Title: Na(+)/H(+) exchange regulatory cofactor NHE-RF2 (Nherf2) in Mus musculus

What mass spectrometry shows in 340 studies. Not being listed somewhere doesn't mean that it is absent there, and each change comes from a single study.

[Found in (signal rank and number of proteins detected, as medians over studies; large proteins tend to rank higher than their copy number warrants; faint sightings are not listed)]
* glomeruli; #28 of 9700 (1 study)
* glomerular endothelial cells; #27 of 4000 (1 study)
* kidney glomerulus; #75 of 8800 (1 study)
* glomerulus; #73 of 4200 (5 studies, 20 to 350)
* lung endothelial cells; #57 of 900 (1 study)
* liver sinusoidal endothelial cells; #160 of 6500 (1 study)
* brain endothelial cells; #130 of 3700 (6 studies, 52 to 420)
* heart endothelial cells; #60 of 820 (1 study)
* skeletal muscle endothelial cells; #88 of 810 (1 study)
* liver endothelial cells; #240 of 4100 (1 study)
* lung; #390 of 5000 (21 studies, middle half 180 to 770)
* mesangial cells; #330 of 3500 (1 study)
* cerebral microvessels; #280 of 2300 (1 study)
* abscess interface (Mus musculus with Staphylococcus aureus); #330 of 2200 (1 study)
* forebrain; #790 of 7600 (1 study)
* middle cerebral artery; #300 of 1100 (1 study)
* type II pneumocytes; #380 of 1600 (1 study)
* kidney abscess (Mus musculus with Staphylococcus aureus); #460 of 2100 (1 study)
* bEnd.3 cells; #920 of 5300 (2 studies, 480 to 1400)
* podocytes; #940 of 5500 (2 studies, 20 to 1900)
* hepatoma cells; #1200 of 8600 (1 study)
* cardiomyocytes; #1000 of 5800 (2 studies, 570 to 1500)
* kidney cortex; #580 of 1700 (2 studies, 270 to 890)
* pancreatic cancer cells; #1200 of 7100 (1 study)
* heart left ventricle; #680 of 2200 (4 studies, 670 to 1600)
* alveolar type 2 cells; #900 of 3700 (1 study)
* liver-recruited macrophages; #1000 of 4600 (1 study)
* kidney tubules; #1200 of 6100 (2 studies, 930 to 1400)
* cortical GFP-negative cells; #1000 of 3900 (2 studies, 660 to 1400)
* small intestine; #1300 of 6000 (2 studies, 670 to 2000)
* aorta; #1200 of 4400 (3 studies, 1100 to 1900)
* kidney; #1300 of 5100 (23 studies, middle half 1100 to 1400)
* heart; #1100 of 4100 (27 studies, middle half 920 to 1400)
* peritoneal macrophages; #1500 of 6800 (1 study)
* visceral adipose tissue; #1400 of 6300 (2 studies, 1300 to 1600)
* orthotopic ovarian tumor; #560 of 930 (1 study)
* left ventricle; #1300 of 4700 (4 studies, 1200 to 1900)
* subcutaneous adipose tissue; #1500 of 6200 (2 studies, 1300 to 1800)
* stomach; #1700 of 7700 (3 studies, 760 to 4900)
* submandibular gland; #1200 of 3900 (1 study)
* heart infarct border zone; #1100 of 2900 (1 study)
* sublingual gland; #1300 of 3900 (1 study)
* kidney (Mus musculus with Mouse kidney parvovirus); #970 of 2100 (1 study)
* lung neutrophils; #1300 of 3800 (1 study)
* superior mesenteric artery; #1100 of 2400 (1 study)
* gonadal adipose tissue; #1700 of 6400 (1 study)
* soleus muscle; #1500 of 4800 (5 studies, 620 to 2200)
* muscle-tendon junction; #1300 of 3400 (1 study)
* mIMCD-3 cells; #1600 of 5100 (2 studies, 1500 to 1800)
* lung tumor; #1700 of 5000 (2 studies, 880 to 2400)
* pancreas; #2000 of 7400 (2 studies, 1900 to 2200)
* brown adipose tissue; #1600 of 4600 (9 studies, middle half 1100 to 2100)
* dorsal root ganglion; #2100 of 7600 (2 studies, 1800 to 2300)
* diaphragm; #1900 of 6100 (1 study)
* tendon; #1500 of 3600 (1 study)
* right ventricle; #1700 of 4800 (2 studies, 1400 to 1900)
* intestinal crypts; #1600 of 4100 (1 study)
* hepatocytes; #1900 of 5300 (2 studies, 1100 to 2700)
* large intestine; #2300 of 7300 (1 study)
* tibialis anterior muscle; #1200 of 1900 (2 studies, 1100 to 1300)
* cerebellum; #2200 of 6300 (6 studies, 1700 to 3400)
* AML12 cells; #2000 of 5600 (2 studies, 1500 to 2600)
* circle of Willis; #1700 of 4000 (1 study)
* Hepa 1-6 cells; #2400 of 7800 (1 study)
* adipose tissue; #2200 of 6500 (1 study)
* sciatic nerve; #2100 of 5800 (2 studies, 1800 to 2400)
* subcutaneous white adipose tissue; #2200 of 6100 (3 studies, 1600 to 3900)
* gastrocnemius muscle; #1700 of 3800 (4 studies, 1100 to 2600)
* small cell lung cancer cells; #2100 of 5700 (1 study)
* epididymal white adipose tissue; #1900 of 4600 (4 studies, 740 to 2300)
* cerebral cortex; #2300 of 6500 (8 studies, middle half 1700 to 3400)
* GT1-7 cells; #1800 of 3700 (1 study)
* colon; #2600 of 7500 (5 studies, 1700 to 3500)
* iKras PDAC cells; #2200 of 5100 (1 study)
* ovary; #2600 of 6900 (2 studies, 1600 to 3500)
* gonadal white adipocytes; #2700 of 7600 (1 study)
* liver; #2300 of 5400 (49 studies, middle half 2000 to 3100)
* spleen; #2700 of 7500 (9 studies, middle half 2100 to 3700)
* proximal colon; #2400 of 5900 (1 study)
* peritoneal exudate cells; #2200 of 4700 (1 study)
* cardiac endothelial cells; #1500 of 2100 (1 study)
* pancreatic islets; #2500 of 5900 (5 studies, 920 to 4100)
* colon (Mus musculus with Citrobacter rodentium); #2200 of 4700 (1 study)
* skeletal muscle; #2100 of 3800 (8 studies, middle half 1500 to 2600)
* striatum; #2900 of 7200 (4 studies, 2300 to 4500)
* frontal cortex; #2500 of 5400 (2 studies)
* MEF cells; #2500 of 5100 (1 study)
* Ba/F3 cells; #2500 of 4900 (1 study)
* muscle; #2100 of 3500 (1 study)
* fibroblasts; #2800 of 6400 (2 studies, 2400 to 3300)
* reprogrammed hepatocytes; #2200 of 3800 (1 study)
* ileum; #2800 of 6100 (1 study)
* brain; #2800 of 6000 (25 studies, middle half 2600 to 3500)
* embryonic fibroblasts; #2900 of 6400 (17 studies, middle half 2300 to 4400)
* thoracic aorta; #3300 of 7900 (1 study)
* quadriceps muscle; #2400 of 4000 (3 studies, 1400 to 2600)
* ventral tegmental area; #2200 of 3200 (1 study)
* distal colon; #2900 of 6000 (1 study)
* corpus callosum; #2800 of 5100 (2 studies, 2200 to 3300)
* lung fibroblasts; #3300 of 7100 (1 study)
* hippocampus; #2800 of 5100 (20 studies, middle half 2000 to 3200)
* intestine; #3400 of 7800 (2 studies, 3300 to 3600)
* cortex; #3200 of 6700 (1 study)
* microglia; #3100 of 6300 (5 studies, 980 to 3200)
* hypothalamus; #3200 of 6300 (5 studies, 2000 to 3800)
* LM3 cells; #3000 of 5800 (1 study)
* dentate gyrus; #2900 of 4700 (1 study)
* hippocampal neurons; #3700 of 8000 (1 study)
* prefrontal cortex; #3200 of 5600 (4 studies, 2900 to 3300)
* peritoneal mast cells; #2900 of 4700 (1 study)
* cecum; #2900 of 4200 (1 study)
* astrocytes; #3700 of 6800 (2 studies, 2300 to 5000)
* cardiac outflow tract; #3700 of 6200 (1 study)
* Paneth cells (Mus musculus with Salmonella enterica); #3100 of 4600 (1 study)
* pancreatic epithelial cells; #3400 of 5400 (1 study)
* embryo head; #4000 of 7400 (1 study)
* lung adenocarcinoma cells; #3500 of 5500 (1 study)
* calvarial osteoblasts; #3300 of 4800 (1 study)
* MIN6 cells; #4400 of 8300 (1 study)
* spermatogonia; #4200 of 7300 (1 study)
* cortical neurons; #4200 of 6900 (3 studies, 1600 to 4300)
* embryonic stem cells; #4200 of 6800 (2 studies, 4000 to 4500)
* ML-1 cells; #4400 of 7100 (1 study)
* CGR8 cells; #4200 of 6000 (1 study)
* MutuDC cells; #4400 of 6400 (1 study)
* B16-F10 cells; #4900 of 7400 (1 study)
* primary neurons; #5700 of 9200 (1 study)
* CD8+ T cells; #5300 of 7700 (2 studies, 5200 to 5400)
* blood progenitor cells; #5500 of 8300 (1 study)

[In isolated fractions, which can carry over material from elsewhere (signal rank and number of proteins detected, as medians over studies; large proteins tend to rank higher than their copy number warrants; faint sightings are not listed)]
* lung, nuclear extract; #41 of 7400 (1 study)
* brain microvessels, microvascular fragments; #220 of 9100 (1 study)
* kidney, nuclear extract; #220 of 7200 (1 study)
* dermal microvascular endothelial cells, extracellular vesicles; #150 of 3300 (1 study)
* lung, soluble fraction; #140 of 1900 (1 study)
* lung, extracellular vesicles; #200 of 2600 (1 study)
* lung, insoluble fraction; #170 of 2000 (1 study)
* lung, integral membranes; #320 of 2200 (1 study)
* heart, membranes; #680 of 4900 (1 study)
* brain, myelin; #420 of 1600 (1 study)
* liver, nuclear extract; #940 of 6500 (1 study)
* GT1-7 cells, mitochondria; #740 of 3400 (1 study)
* liver, mitochondria; #580 of 2000 (1 study)
* small intestinal epithelial cells, membranes; #1100 of 6400 (1 study)
* brain and spinal cord, myelin; #1200 of 4400 (1 study)
* brain endothelial cells, extracellular vesicles; #1500 of 4900 (1 study)
* cerebral cortex, synaptoneurosomes; #2600 of 8600 (1 study)

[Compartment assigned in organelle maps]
* plasma membrane; liver

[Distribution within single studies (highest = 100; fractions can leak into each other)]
* podocytes 100, glomerular endothelial cells 57, mesangial cells 7
* lung 100, kidney 4, thymus 1
* microglia 100, cultured microglia 25
* kidney 100, liver 46, brain 43
* lung 100, kidney 50, heart 33, subcutaneous white adipose tissue 18, down to bone marrow 3
* fractions of 4T1 cells: large extracellular vesicles 100, small extracellular vesicles 73, 2800 g pellet 52, blebbisomes 46, down to motile vesicles 19

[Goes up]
* smooth muscle Srf knockout vs Cre-negative control — whole aorta of Srf-floxed mice treated with tamoxifen — 1.6x (n=6)
* Compound 27 Elovl1 inhibitor (5 days) vs vehicle — cytoplasmic fraction of bone marrow cells from INR leukemic mice co-cultured with bone marrow endothelial cells — 1.7x (n=3)
* Compound 27 Elovl1 inhibitor (7 days) vs vehicle — membrane fraction of bone marrow cells from INR leukemic mice co-cultured with bone marrow endothelial cells — 1.5x (n=3)
* 4 weeks vs 1 week of age — brain of C57BL/6J mice — 1.7x (n=9)
* 12 weeks high-fat diet vs chow diet, in wild type — brown adipose tissue of mice — 1.4x (n=4)
* early diplotene vs late pachytene spermatocytes — sorted male germ cells from mouse testis — 7.8x (n=3)

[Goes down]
* trametinib plus nintedanib (3 days) vs untreated — secreted proteins in concentrated culture supernatant of mouse 9091 pancreatic cancer cells — 2.4x (n=3)
* sorafenib vs DMSO — C2C12 mouse myotubes — 2.9x (n=3)
* germ-free vs conventional microbiota — cecum of adult female C57BL/6J mice — 4.4x (n=7)
* day 3 vs day 0 of reprogramming, wild-type — mouse embryonic fibroblasts and early iPSC colonies during reprogramming with Yamanaka factors — 1.6x (n=3)
* Clpp knockout vs control, both with non-targeting siRNA — immortalized mouse embryonic fibroblasts — 1.7x (n=3)
* Clpp knockout plus Lonp1 knockdown vs control — immortalized mouse embryonic fibroblasts — 1.7x (n=3)
* Elp3 knockout vs control, both DMSO — mouse EPP2 pancreatic cancer cells with doxycycline-induced Cas9 — 1.8x (n=5)
* bleomycin-induced fibrosis at day 28 vs healthy day 0 — lung tissue of mice — 1.6x (n=4)
* bleomycin vs saline, in Vcan heterozygous mice — lung tissue of mice — 2.1x (n=3)
* bleomycin (21 days) vs PBS, in wild type — lung of adult C57BL/6J mice — 1.4x (n=3)
* low arginine vs normal arginine medium, both with DMSO — mouse MBEC4 brain microvascular endothelial cells — 1.6x (n=3)
* low arginine vs normal arginine medium, both with GCN2iB — mouse MBEC4 brain microvascular endothelial cells — 1.7x (n=3)
* APP NL-G-F knock-in vs wild type, 12 months old — CD11b-positive microglia isolated from cerebrum of mice — 1.6x (n=3)
* CpG vs mock — MutuDC dendritic cell line from mouse — 1.7x (n=3)
* 24 h 2D culture of primary hepatocytes vs whole liver — primary hepatocytes isolated from liver of adult male C57BL/6NTac mice and 2D-cultured vs liver of adult male C57BL/6NTac mice — 5.1x (n=8)

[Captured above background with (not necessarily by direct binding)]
* BAH-domain-deleted BAHCC1-HA pull-down vs empty vector — anti-HA pull-downs from mouse N2a cells — quantified only in deltaBAH BAHCC1 (n=3)
* 3XFLAG-YAP pull-down vs 3XFLAG-Ruby pull-down — anti-FLAG pull-downs from conditionally immortalized mouse podocytes (hsMPs) expressing 3XFLAG-tagged protein — quantified only in YAP bait (n=5)

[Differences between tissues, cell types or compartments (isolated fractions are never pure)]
* MoVes vs small EVs — extracellular vesicles from mouse 4T1 breast cancer cells — 2.9x lower (n=3)
* MoVes vs large EVs — extracellular vesicles from mouse 4T1 breast cancer cells — 5.2x lower (n=3)
* brain capillary fraction vs whole brain lysate — Mus musculus — 4.1x higher (n=4)
* isolated brain endothelial cells vs full brain tissue — Mus musculus — 20x higher (n=4)
* cerebellum vs frontal cortex — Mus musculus — 1.6x higher (n=8)
* GFP-positive interneurons vs GFP-negative cells, both from sham mice — Mus musculus — 3x lower (n=6)
* GFP-positive interneurons vs GFP-negative cells, both sham — Mus musculus — 2.2x higher (n=6)
* kidney vs brain — Mus musculus — 2.3x higher (n=2)
* kidney vs liver, ZT4 — Mus musculus nuclear extract — 5x higher (n=3)
* kidney vs liver, ZT7 — Mus musculus nuclear extract — 3.7x higher (n=3)
* abscess vs cortex, 4 days post infection — Mus musculus — 2.4x lower (n=3)
* lung vs kidney — Mus musculus — 23x higher (n=3)
* lung vs liver — Mus musculus membranes — 350x higher (n=3)
* lung vs liver, ZT7 — Mus musculus nuclear extract — 15x higher (n=3)
* lung vs liver, ZT10 — Mus musculus nuclear extract — 24x higher (n=3)
* mesangial cells vs endothelial cells — Mus musculus — 7.3x lower (n=5)
* sorted mast cells vs total peritoneal exudate cells — Mus musculus — 2x lower (n=6)
* podocytes vs endothelial cells — Mus musculus — 1.7x higher (n=5)